== rab1aa (RAB1A, member RAS oncogene family a) in Danio rerio ==

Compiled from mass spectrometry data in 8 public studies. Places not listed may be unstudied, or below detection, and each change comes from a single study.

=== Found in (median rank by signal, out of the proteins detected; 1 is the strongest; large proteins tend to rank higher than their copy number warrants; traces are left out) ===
• PAC2 cells: #840 of 6400 (1 study)
• liver: #1100 of 5200 (1 study)
• eye: #1100 of 2700 (1 study)
• embryo: #1300 of 3800 (1 study)
• sperm: #1800 of 4700 (1 study)
• atrium: #2300 of 5300 (1 study)
• ventricle: #2400 of 5000 (1 study)

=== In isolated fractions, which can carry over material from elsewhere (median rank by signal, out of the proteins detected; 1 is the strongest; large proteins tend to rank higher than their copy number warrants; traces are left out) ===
• lens, nucleus: #310 of 1500 (1 study)
• lens, cortex: #360 of 1600 (1 study)

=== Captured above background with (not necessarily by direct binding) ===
• BONCAT (DBCO-agarose click) pull-downs from whole zebrafish larvae; AHA-labeled (4 mM, 48 h) vs unlabeled control: quantified only in AHA 48 h (n=3)